## Mus musculus Ttpal (Alpha-tocopherol transfer protein-like)

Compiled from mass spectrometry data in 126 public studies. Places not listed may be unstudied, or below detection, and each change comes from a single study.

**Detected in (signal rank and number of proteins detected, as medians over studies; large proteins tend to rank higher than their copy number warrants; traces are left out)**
• nucleus accumbens  rank 1300 of 5400 (1 study)
• B cells  rank 1600 of 6000 (3 studies, 1600 to 3900)
• cortex  rank 1900 of 6700 (1 study)
• spleen B cells  rank 1800 of 5900 (2 studies, 1500 to 2100)
• activated B cells  rank 2100 of 7800 (2 studies, 1800 to 2400)
• marginal zone B cells  rank 2000 of 4900 (1 study)
• splenic marginal zone B cells  rank 2000 of 4900 (1 study)
• pancreatic islets  rank 2800 of 8500 (2 studies, 1100 to 4500)
• late 1-cell embryo  rank 2500 of 5200 (2 studies, 2000 to 2900)
• prefrontal cortex  rank 2700 of 6300 (2 studies, 2100 to 3400)
• midbrain  rank 2500 of 5100 (1 study)
• oocytes  rank 2200 of 3700 (1 study)
• cerebral cortex  rank 2800 of 6300 (9 studies, middle half 2300 to 3300)
• primary neurons  rank 3500 of 9200 (1 study)
• spleen  rank 3400 of 8100 (7 studies, 2100 to 5100)
• Hepa 1-6 cells  rank 3300 of 7800 (1 study)
• bone marrow pro/pre-B cells  rank 2500 of 4200 (1 study)
• late 2-cell embryo  rank 2900 of 5200 (2 studies, 2800 to 2900)
• activated splenocytes  rank 2900 of 5000 (1 study)
• hippocampus  rank 3200 of 5800 (19 studies, middle half 2500 to 3600)
• immortalized bone marrow-derived macrophages  rank 3000 of 5100 (1 study)
• brain  rank 3300 of 6000 (21 studies, middle half 2700 to 3700)
• MII oocytes  rank 3100 of 5200 (2 studies, 3000 to 3200)
• BV-2 cells  rank 3600 of 7100 (2 studies, 3200 to 4100)
• lymph node T cells  rank 3600 of 7000 (1 study)
• T cells  rank 3700 of 6800 (2 studies, 3500 to 3800)
• hypothalamus  rank 3700 of 6700 (4 studies, 3400 to 4700)
• thalamus  rank 4200 of 8800 (1 study)
• hippocampal neurons  rank 3900 of 7300 (2 studies, 3700 to 4000)
• striatum  rank 3600 of 6500 (5 studies, 1700 to 5100)
• CD4+ T cells  rank 3800 of 7100 (6 studies, 2900 to 5200)
• cortical neurons  rank 4200 of 8600 (1 study)
• CD8+ T cells  rank 3800 of 6900 (6 studies, 3000 to 5100)
• liver sinusoidal endothelial cells  rank 3700 of 6500 (1 study)
• NIH-3T3 cells  rank 3800 of 6800 (1 study)
• Th2 cells  rank 3900 of 7100 (1 study)
• paw skin  rank 3900 of 6900 (2 studies, 3500 to 4200)
• embryonic fibroblasts  rank 3800 of 6600 (6 studies, 2800 to 4600)
• bone marrow inflammatory monocytes  rank 3900 of 6700 (1 study)
• activated CD4+ T cells  rank 3300 of 4800 (1 study)
• B16 cells  rank 3600 of 5600 (1 study)
• spinal cord neural stem cells  rank 3600 of 5400 (1 study)
• cytotoxic T cells  rank 4100 of 6600 (1 study)
• thymus  rank 4800 of 7900 (2 studies, 4200 to 5500)
• spinal cord stem cell cultures  rank 4900 of 7700 (1 study)
• liver  rank 5100 of 7600 (4 studies, 3500 to 6600)
• IMG microglial cells  rank 5500 of 8100 (1 study)
• blood progenitor cells  rank 5500 of 8300 (1 study)
• visceral adipose tissue  rank 5800 of 8700 (1 study)
• thoracic aorta  rank 5500 of 7900 (1 study)
• subcutaneous adipose tissue  rank 6000 of 8700 (1 study)
• glomeruli  rank 6700 of 9700 (1 study)
• kidney  rank 7100 of 11000 (1 study)

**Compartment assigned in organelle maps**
• cytoplasm  liver

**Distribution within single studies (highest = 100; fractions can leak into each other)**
• brain 100, liver 23, kidney 21
• BV-2 cells 100, microglia 12, cultured microglia 11
• cerebral cortex 100, hippocampus 84, cerebellum 42
• brain 100, liver 54, kidney 43
• olfactory bulb 100, hippocampus 84, frontal cortex 78, striatum 71, down to cerebellum 24

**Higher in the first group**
• TLR9 ligand added vs none, in wild-type B cells stimulated with anti-IgM and anti-CD40 — splenic CD23+ B cells from mice, purified and stimulated in vitro — 2-fold (n=4)
• TLR9 ligand added vs none, in Rock1 knockout B cells stimulated with anti-IgM and anti-CD40 — splenic CD23+ B cells from mice, purified and stimulated in vitro — 2-fold (n=4)
• 4 weeks vs 1 week of age — brain of C57BL/6J mice — 2.6-fold (n=9)
• LPS (6 h) vs untreated — immortalized mouse macrophages (wild type) — 2.5-fold (n=3)
• LPS (24 h) vs untreated — immortalized mouse macrophages (wild type) — 3.4-fold (n=3)
• 4 weeks vs 1 week of age — spleen of C57BL/6J mice — 2.2-fold (n=10)

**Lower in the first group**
• LPS + IL-4 stimulation vs naive — primary B cells from mouse lymph nodes, activated in culture — 1.6-fold (n=3)
• activated vs naive — primary B cells from mouse lymph nodes — 1.9-fold (n=3)
• LPS and IL-4 (24 h) vs naive — CD19+ B cells sorted from lymph nodes of adult C57BL/6 mice — 1.6-fold (n=3)
• anti-CD40 + IL-4 (40 h) vs naive — B cells purified from lymph nodes of adult C57BL/6 mice — 2.4-fold (n=3)
• anti-IgM (40 h) vs naive — B cells purified from lymph nodes of adult C57BL/6 mice — 2.9-fold (n=3)
• anti-IgM + anti-CD40 (40 h) vs naive — B cells purified from lymph nodes of adult C57BL/6 mice — 3-fold (n=3)
• anti-IgM + anti-CD40 + IL-4 (40 h) vs naive — B cells purified from lymph nodes of adult C57BL/6 mice — 3-fold (n=3)
• anti-IgM + IL-4 (40 h) vs naive — B cells purified from lymph nodes of adult C57BL/6 mice — 3.4-fold (n=3)
• CYLD-deficient vs wild-type, day 3 of reprogramming — mouse embryonic fibroblasts and early iPSC colonies during reprogramming with Yamanaka factors — 2.3-fold (n=3)
• CYLD-deficient vs wild-type, day 4 of reprogramming — mouse embryonic fibroblasts and early iPSC colonies during reprogramming with Yamanaka factors — 2.1-fold (n=3)

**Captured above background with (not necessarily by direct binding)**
• gamma1-COP-ultraID pull-down vs Ago2-ultraID pull-down, mock-treated — streptavidin pull-downs from mouse P19 cells expressing gamma1-COP-ultraID vs streptavidin pull-downs from mouse P19 cells expressing ultraID-Ago2 — quantified only in gamma1-COP mock (n=3)

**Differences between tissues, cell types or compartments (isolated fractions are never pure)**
• cerebellum vs frontal cortex — Mus musculus — 3.3-fold lower (n=8)
• kidney vs brain — Mus musculus — 4.9-fold lower (n=2)
• kidney vs brain — Mus musculus — 2.4-fold lower (n=2)
• liver vs brain — Mus musculus — 4.4-fold lower (n=2)
• liver vs brain — Mus musculus — 1.9-fold lower (n=2)
• thymus vs spleen — Mus musculus — 2.6-fold lower (n=3)